== Bos taurus LMNB1 – LMNB1 protein ==

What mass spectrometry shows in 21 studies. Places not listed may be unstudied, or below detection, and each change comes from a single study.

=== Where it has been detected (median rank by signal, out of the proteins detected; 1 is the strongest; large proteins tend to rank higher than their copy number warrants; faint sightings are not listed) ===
• testis  rank 66 of 4400 (1 study)
• anterior pituitary  rank 140 of 3800 (1 study)
• arcuate nucleus  rank 170 of 4300 (1 study)
• rumen epithelium  rank 150 of 3000 (1 study)
• MDBK cells  rank 190 of 3100 (1 study)
• blastocyst  rank 180 of 2200 (2 studies, 100 to 250)
• cumulus cells  rank 180 of 2100 (1 study)
• MDBK cells (Bos taurus with Caprine alphaherpesvirus 1)  rank 220 of 3100 (1 study)
• corpus luteum  rank 180 of 1700 (1 study)
• milk somatic cells  rank 200 of 1500 (1 study)
• granulosa cells  rank 560 of 4100 (1 study)
• myoblasts  rank 660 of 4800 (1 study)
• oocytes  rank 310 of 560 (1 study)
• embryo  rank 550 of 1700 (1 study)
• endometrial epithelial cells  rank 650 of 1700 (1 study)
• submandibular gland  rank 1300 of 3100 (1 study)
• kidney  rank 3600 of 5200 (1 study)

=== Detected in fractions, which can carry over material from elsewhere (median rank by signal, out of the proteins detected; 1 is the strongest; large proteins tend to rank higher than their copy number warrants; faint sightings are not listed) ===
• endometrium, decellularized extracellular matrix  rank 58 of 1900 (1 study)
• ovarian medulla, decellularized extracellular matrix  rank 65 of 2200 (1 study)
• oviduct, decellularized extracellular matrix  rank 88 of 2500 (1 study)
• ovarian cortex, decellularized extracellular matrix  rank 97 of 1900 (1 study)
• BL20 cells, extracellular vesicles (Bos taurus with Theileria annulata)  rank 75 of 810 (1 study)
• heart, mitochondria  rank 880 of 3500 (1 study)

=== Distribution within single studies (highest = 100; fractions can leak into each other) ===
• blastocyst 100, 8-12 cell embryo 11, 4-6 cell embryo 4

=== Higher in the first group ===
• culture medium of knee articular cartilage explants from 1-2-week-old calves; mechanical injury vs uninjured: 4.3× (n=3)
• culture medium of knee articular cartilage explants from 1-2-week-old calves; injury plus cytokines vs untreated: 5.4× (n=3)
• corpus luteum of German Fleckvieh dairy cows; estrous cycle day >18 vs day 13-17 (regression): 1.8× (n=8)
• pools of 4 in vivo-developed embryos from Holstein donor cows; blastocyst vs 8-12 cell stage: 8.9× (n=4)